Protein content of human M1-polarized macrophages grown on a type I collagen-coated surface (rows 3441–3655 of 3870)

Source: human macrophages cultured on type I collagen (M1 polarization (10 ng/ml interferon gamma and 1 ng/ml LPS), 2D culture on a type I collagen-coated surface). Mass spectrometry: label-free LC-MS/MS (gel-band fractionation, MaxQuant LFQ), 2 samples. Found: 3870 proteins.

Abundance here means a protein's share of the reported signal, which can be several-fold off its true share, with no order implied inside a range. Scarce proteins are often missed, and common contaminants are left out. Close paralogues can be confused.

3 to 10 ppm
gene	protein
ABCB8	Mitochondrial potassium channel ATP-binding subunit
ABL1	Tyrosine-protein kinase ABL1
ACE	Angiotensin-converting enzyme
ADAM9	Disintegrin and metalloproteinase domain-containing protein 9
AGO2	Protein argonaute-2
AIDA	Axin interactor, dorsalization-associated protein
ALAS1	5-aminolevulinate synthase, non-specific, mitochondrial
ARFRP1	ADP-ribosylation factor-related protein 1
ARL6IP6	ADP-ribosylation factor-like protein 6-interacting protein 6
ASH2L	Set1/Ash2 histone methyltransferase complex subunit ASH2
B1N7B6	Cryocrystalglobulin CC1 heavy chain variable region
BCAS2	Pre-mRNA-splicing factor SPF27
BCL10	B-cell lymphoma/leukemia 10
BLTP3A	Bridge-like lipid transfer protein family member 3A
BNIP2	BCL2/adenovirus E1B 19 kDa protein-interacting protein 2
BOP1	Ribosome biogenesis protein BOP1
BORCS8	BLOC-1-related complex subunit 8
BRD4	Bromodomain-containing protein 4
C1S	Complement C1s subcomponent
C4B	Complement C4-B
C4BPB	C4b-binding protein beta chain
C6orf47	Uncharacterized protein C6orf47
CD55	Complement decay-accelerating factor
CFHR1	Complement factor H-related protein 1
CGGBP1	CGG triplet repeat-binding protein 1
CLIP2	CAP-Gly domain-containing linker protein 2
CLNS1A	Methylosome subunit pICln
CNNM4	Metal transporter CNNM4
CNOT7	CCR4-NOT transcription complex subunit 7
COPG2	Coatomer subunit gamma-2
COPS7B	COP9 signalosome complex subunit 7b
CPB2	Carboxypeptidase B2
CRYBB1	Beta-crystallin B1
CSGALNACT2	Chondroitin sulfate N-acetylgalactosaminyltransferase 2
CSTF1	Cleavage stimulation factor subunit 1
CTDP1	RNA polymerase II subunit A C-terminal domain phosphatase
CWF19L1	CWF19-like protein 1
DECR2	Peroxisomal 2,4-dienoyl-CoA reductase [(3E)-enoyl-CoA-producing]
DHCR24	Delta(24)-sterol reductase
DHX58	ATP-dependent RNA helicase DHX58
DIAPH2	Protein diaphanous homolog 2
DIDO1	Death-inducer obliterator 1
DNAJB12	DnaJ homolog subfamily B member 12
DNASE1L1	Deoxyribonuclease-1-like 1
DTX2	Probable E3 ubiquitin-protein ligase DTX2
EDEM3	ER degradation-enhancing alpha-mannosidase-like protein 3
ELP1	Elongator complex protein 1
EMB	Embigin
EP300	Histone acetyltransferase p300
EP400	E1A-binding protein p400
EXOC8	Exocyst complex component 8
EXOSC10	Exosome complex component 10
EXOSC2	Exosome complex component RRP4
EXOSC3	Exosome complex component RRP40
FADD	FAS-associated death domain protein
FAM120B	Constitutive coactivator of peroxisome proliferator-activated receptor gamma
FLJ13052	FLJ13052 protein
FRMD4A	FERM domain-containing protein 4A
GFER	FAD-linked sulfhydryl oxidase ALR
GNPAT	Dihydroxyacetone phosphate acyltransferase
GORASP1	Golgi reassembly-stacking protein 1
GPCPD1	Glycerophosphocholine phosphodiesterase GPCPD1
GTF2F1	General transcription factor IIF subunit 1
HIBCH	3-hydroxyisobutyryl-CoA hydrolase, mitochondrial
HOMER3	Homer protein homolog 3
HSD17B7	3-keto-steroid reductase/17-beta-hydroxysteroid dehydrogenase 7
IL3RA	Interleukin-3 receptor subunit alpha
IMPACT	Protein IMPACT
INTS1	Integrator complex subunit 1
IPO4	Importin-4
ISCU	Iron-sulfur cluster assembly enzyme ISCU
ITPRIP	Inositol 1,4,5-trisphosphate receptor-interacting protein
IVNS1ABP	Influenza virus NS1A-binding protein
KCMF1	E3 ubiquitin-protein ligase KCMF1
KDM3B	Lysine-specific demethylase 3B
KIF1C	Kinesin-like protein KIF1C
KIFC3	Kinesin-like protein KIFC3
LDAH	Lipid droplet-associated hydrolase
LRRK1	Leucine-rich repeat serine/threonine-protein kinase 1
LUC7L3	Luc7-like protein 3
MAPRE2	Microtubule-associated protein RP/EB family member 2
MARCHF5	E3 ubiquitin-protein ligase MARCHF5
METTL3	N(6)-adenosine-methyltransferase catalytic subunit METTL3
MFSD12	Major facilitator superfamily domain-containing protein 12
MICU1	Calcium uptake protein 1, mitochondrial
MKKS	Alternative protein MKKS
MLKL	Mixed lineage kinase domain-like protein
MON1B	Vacuolar fusion protein MON1 homolog B
MRPL37	Large ribosomal subunit protein mL37
MRPL43	Large ribosomal subunit protein mL43
MRPS14	Small ribosomal subunit protein uS14m
MTM1	Myotubularin
MTMR10	Myotubularin-related protein 10
MVK	Mevalonate kinase
NEDD4L	E3 ubiquitin-protein ligase NEDD4-like
NISCH	Nischarin
NSMAF	Protein FAN
NUDCD3	NudC domain-containing protein 3
P2RY11	P2Y purinoceptor 11
PACC1	Proton-activated chloride channel
PAG1	Phosphoprotein associated with glycosphingolipid-enriched microdomains 1
PAK1	Serine/threonine-protein kinase PAK 1
PARL	Presenilin-associated rhomboid-like protein, mitochondrial
PAXBP1	PAX3- and PAX7-binding protein 1
PFDN2	Prefoldin subunit 2
PIK3CG	Phosphatidylinositol 4,5-bisphosphate 3-kinase catalytic subunit gamma isoform
PLRG1	Pleiotropic regulator 1
POFUT2	GDP-fucose protein O-fucosyltransferase 2
PPM1B	Protein phosphatase 1B
PPP2R5A	Serine/threonine-protein phosphatase 2A 56 kDa regulatory subunit alpha isoform
PPP4R2	Serine/threonine-protein phosphatase 4 regulatory subunit 2
PPP4R3A	Serine/threonine-protein phosphatase 4 regulatory subunit 3A
PRP4K	Serine/threonine-protein kinase PRP4 homolog
PSMG1	Proteasome assembly chaperone 1
QRICH1	Transcriptional regulator QRICH1
RANBP10	Ran-binding protein 10
RASA3	Ras GTPase-activating protein 3
RBM19	Probable RNA-binding protein 19
RBM28	RNA-binding protein 28
RCC1L	RCC1-like G exchanging factor-like protein
RCN2	Reticulocalbin-2
RCOR1	REST corepressor 1
RPTOR	Regulatory-associated protein of mTOR
SCAMP1	Secretory carrier-associated membrane protein 1
SCARB1	Scavenger receptor class B member 1
SCRN3	Secernin-3
SELENOS	Selenoprotein S
SHC1	SHC-transforming protein 1
SIRT5	NAD-dependent protein deacylase sirtuin-5, mitochondrial
SLC12A6	Solute carrier family 12 member 6
SLC26A11	Sodium-independent sulfate anion transporter
SLC29A3	Equilibrative nucleoside transporter 3
SLC5A3	Sodium/myo-inositol cotransporter
SLC7A8	Large neutral amino acids transporter small subunit 2
SMARCE1	SWI/SNF-related matrix-associated actin-dependent regulator of chromatin subfamily E member 1
STRBP	Spermatid perinuclear RNA-binding protein
STRIP1	Striatin-interacting protein 1
STX16	Syntaxin-16
TAB1	TGF-beta-activated kinase 1 and MAP3K7-binding protein 1
TBC1D24	TBC1 domain family member 24
TGOLN2	Trans-Golgi network integral membrane protein 2
THTPA	Thiamine-triphosphatase
THYN1	Thymocyte nuclear protein 1
TLR1	Toll-like receptor 1
TMEM65	Transmembrane protein 65
TOR3A	Torsin-3A
TRAF1	TNF receptor-associated factor 1
TRIM4	E3 ubiquitin-protein ligase TRIM4
TTYH3	Protein tweety homolog 3
UBE2F	NEDD8-conjugating enzyme UBE2F
UBE2Q1	Ubiquitin-conjugating enzyme E2 Q1
VAV3	Guanine nucleotide exchange factor VAV3
VKORC1L1	Vitamin K epoxide reductase complex subunit 1-like protein 1
VMP1	Vacuole membrane protein 1
WBP11	WW domain-binding protein 11
WIPI2	WD repeat domain phosphoinositide-interacting protein 2
XPO4	Exportin-4
XPO5	Exportin-5
YARS2	Tyrosine--tRNA ligase, mitochondrial
ZNF326	DBIRD complex subunit ZNF326

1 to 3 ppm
gene	description
ANKLE2	Ankyrin repeat and LEM domain-containing protein 2
ANKRD17	Ankyrin repeat domain-containing protein 17
ARG1	Arginase-1
ATP8	ATP synthase protein 8
BZW2	eIF5-mimic protein 1
CFL2	Cofilin-2
CNOT2	CCR4-NOT transcription complex subunit 2
COQ7	NADPH-dependent 3-demethoxyubiquinone 3-hydroxylase, mitochondrial
CRTAP	Cartilage-associated protein
CSTF3	Cleavage stimulation factor subunit 3
CYBRD1	Plasma membrane ascorbate-dependent reductase CYBRD1
DDA1	DET1- and DDB1-associated protein 1
DGKA	Diacylglycerol kinase alpha
DHCR7	7-dehydrocholesterol reductase
DHX29	ATP-dependent RNA helicase DHX29
FAHD2A	Oxaloacetate tautomerase FAHD2A, mitochondrial
FIG4	Polyphosphoinositide phosphatase
FN3KRP	Ketosamine-3-kinase
GNA12	Guanine nucleotide-binding protein subunit alpha-12
GRWD1	Glutamate-rich WD repeat-containing protein 1
HEATR1	HEAT repeat-containing protein 1
HMBS	Porphobilinogen deaminase
IGFALS	Insulin-like growth factor-binding protein complex acid labile subunit
INPP1	Inositol polyphosphate 1-phosphatase
JMJD7	Bifunctional peptidase and (3S)-lysyl hydroxylase JMJD7
LIMK1	LIM domain kinase 1
LRCH3	DISP complex protein LRCH3
MAP3K20	Mitogen-activated protein kinase kinase kinase 20
MRPL16	Large ribosomal subunit protein uL16m
MRPS27	Small ribosomal subunit protein mS27
MRPS35	Small ribosomal subunit protein mS35
NGLY1	Peptide-N(4)-(N-acetyl-beta-glucosaminyl)asparagine amidase
NT5DC1	5'-nucleotidase domain-containing protein 1
OSBPL3	Oxysterol-binding protein-related protein 3
OTUD6B	Deubiquitinase OTUD6B
PDXP	Chronophin
PEAK1	Inactive tyrosine-protein kinase PEAK1
PFKM	ATP-dependent 6-phosphofructokinase, muscle type
PHF3	PHD finger protein 3
PKP1	Plakophilin-1
POLR2C	DNA-directed RNA polymerase II subunit RPB3
PON2	Serum paraoxonase/arylesterase 2
PPP2R5E	Serine/threonine-protein phosphatase 2A 56 kDa regulatory subunit epsilon isoform
RBM15	RNA-binding protein 15
RPRD2	Regulation of nuclear pre-mRNA domain-containing protein 2
SUN1	SUN domain-containing protein 1
TECPR1	Tectonin beta-propeller repeat-containing protein 1
TIMP1	Metalloproteinase inhibitor 1
TRAFD1	TRAF-type zinc finger domain-containing protein 1
TXNDC9	Thioredoxin domain-containing protein 9
UBAC2	Ubiquitin-associated domain-containing protein 2
VMA21	Vacuolar ATPase assembly integral membrane protein VMA21
VNN1	Pantetheinase
WTAP	Pre-mRNA-splicing regulator WTAP
ZNF330	Zinc finger protein 330